PG 36:2

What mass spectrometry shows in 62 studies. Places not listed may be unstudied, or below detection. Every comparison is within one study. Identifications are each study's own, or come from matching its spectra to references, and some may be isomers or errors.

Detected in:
• blood plasma (Homo sapiens); 7 studies
• liver (Mus musculus); 6 studies
• blood plasma (Mus musculus); 4 studies
• heart (Mus musculus); 4 studies
• retina (Mus musculus); 3 studies
• sciatic nerve (Mus musculus); 3 studies
• blood serum (Homo sapiens); 2 studies
• Huh-7 Lok cells (Homo sapiens); 2 studies
• kidney (Mus musculus); 2 studies
• skeletal muscle (Mus musculus); 2 studies
• eggs (Aedes albopictus); 1 study
• leaf (Arabidopsis thaliana); 1 study
• root (Arabidopsis thaliana); 1 study
• head (Drosophila melanogaster); 1 study
• MDA-MB-468 cells (Homo sapiens); 1 study
• white adipose tissue (Homo sapiens); 1 study
• Huh7 cells (Homo sapiens); 1 study
• subcutaneous adipose tissue (Homo sapiens); 1 study
• GSC 8-11 cells (Homo sapiens); 1 study
• pancreatic cyst fluid (Homo sapiens); 1 study
• skeletal muscle (Homo sapiens); 1 study
• muscle (Homo sapiens); 1 study
• BT-549 cells (Homo sapiens); 1 study
• prostate (Homo sapiens); 1 study
• hepatocytes (Homo sapiens); 1 study
• umbilical cord blood plasma (Homo sapiens); 1 study
• cord blood plasma (Homo sapiens); 1 study
• brain organoids (Homo sapiens); 1 study
• HEK293T cells (Homo sapiens); 1 study
• Hep3B cells (Homo sapiens); 1 study
• HT-1080 cells (Homo sapiens); 1 study
• dorsal root ganglion (Mus musculus); 1 study
• epididymal adipose tissue (Mus musculus); 1 study
• cerebral cortex (Mus musculus); 1 study
• RAW264.7 cells (Mus musculus); 1 study
• entorhinal cortex (Mus musculus); 1 study
• primary visual cortex (Mus musculus); 1 study
• cortical neurons (Mus musculus); 1 study
• activated B cells (Mus musculus); 1 study
• CH12 cells (Mus musculus); 1 study
• macrophages (Mus musculus); 1 study
• Neuro2A cells (Mus musculus); 1 study
• heart ventricle (Mus musculus); 1 study
• distal colon (Rattus norvegicus); 1 study
• colon (Rattus norvegicus); 1 study
• intestinal neoplasm (Rattus norvegicus); 1 study
• lung (Rattus norvegicus); 1 study
• blood plasma (Rattus norvegicus); 1 study
• cultured cells (Sinorhizobium meliloti); 1 study
• cultured cells (Streptococcus pyogenes); 1 study

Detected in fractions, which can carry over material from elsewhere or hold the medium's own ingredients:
• corpus luteum, lipid droplets (Bos taurus); 1 study
• skeletal muscle, mitochondria (Homo sapiens); 1 study
• RAW264.7 cells, dense microsomes (Mus musculus); 1 study
• RAW264.7 cells, mitochondria (Mus musculus); 1 study
• RAW264.7 cells, nucleus (Mus musculus); 1 study
• RAW264.7 cells, plasma membrane (Mus musculus); 1 study
• gastrocnemius muscle, mitochondria (Rattus norvegicus); 1 study
• kidney cortex, mitochondria (Rattus norvegicus); 1 study

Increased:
• blood plasma of mice | db/db diabetic vs db/m control | 2.6x (n=5)
• blood plasma of rats fed a high-fat diet | after meal vs before meal, high-fat diet | 2.4x (n=10)
• blood plasma of rats fed a high-fat diet vs blood plasma of rats fed a low-fat control diet | high-fat diet vs low-fat control diet, after meal | 2.2x (n=10)
• blood plasma of adult male FVB/NJ mice | streptozotocin-induced diabetes (16 weeks) vs non-diabetic vehicle | 1.7x (n=6)
• CH12 mouse B lymphoma cells | TFG knockout vs wild type | 2.1x (n=7)
• heart of 75-day-old mice | CHCHD10 S55L mutant vs wild type, both on control diet | 6.6x (n=8)
• ventricles of 26-week-old male mice | alkylglycerol diet vs standard chow, in non-transgenic mice | 1.6x (n=7)
• cultured primary human hepatocytes | fatty acid-enriched medium vs untreated | 2.1x (n=4)

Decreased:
• blood plasma of 26-week-old female mice | alkylglycerol diet vs standard chow, in dilated cardiomyopathy | 2.6x (n=7)
• blood plasma of 26-week-old female mice | alkylglycerol diet vs standard chow, in non-transgenic mice | 2.8x (n=11)
• blood plasma of 26-week-old male mice | alkylglycerol diet vs standard chow, in dilated cardiomyopathy | 2.3x (n=8)
• heart of 75-day-old mice | high fat diet vs control diet, in CHCHD10 S55L heterozygous mice | 1.8x (n=8)
• liver of male C57BL/6J mice | aged (112 weeks) vs young (8 weeks) | 2.1x (n=5)

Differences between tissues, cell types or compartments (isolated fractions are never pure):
• Homo sapiens | cord blood vs first trimester maternal plasma | 1.6x lower (n=44)